== Chlamydomonas reinhardtii CHLRE_09g409350v5 Uncharacterized protein ==

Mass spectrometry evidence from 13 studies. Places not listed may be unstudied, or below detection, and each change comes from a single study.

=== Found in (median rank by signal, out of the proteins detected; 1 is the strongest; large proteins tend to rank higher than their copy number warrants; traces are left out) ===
cultured cells: no. 730 of 2600 (11 studies, middle half 600 to 850)

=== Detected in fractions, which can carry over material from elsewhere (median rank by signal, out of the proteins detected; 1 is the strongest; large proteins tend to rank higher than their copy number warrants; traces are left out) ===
cultured cells, extracellular vesicles: no. 330 of 1400 (1 study)
cilia: no. 300 of 1100 (1 study)